== Chlorocebus sabaeus Anion exchange protein (SLC4A7) ==

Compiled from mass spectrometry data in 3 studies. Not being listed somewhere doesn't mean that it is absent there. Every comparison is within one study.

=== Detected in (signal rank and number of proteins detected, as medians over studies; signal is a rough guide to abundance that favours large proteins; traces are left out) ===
- Vero E6 cells (Chlorocebus sabaeus with Severe acute respiratory syndrome coronavirus 2)	rank 1600 of 5200 (2 studies, 1300 to 1900)
- Vero E6 cells	rank 1900 of 5100 (2 studies, 1600 to 2200)
- COS-7 cells	rank 3600 of 7900 (1 study)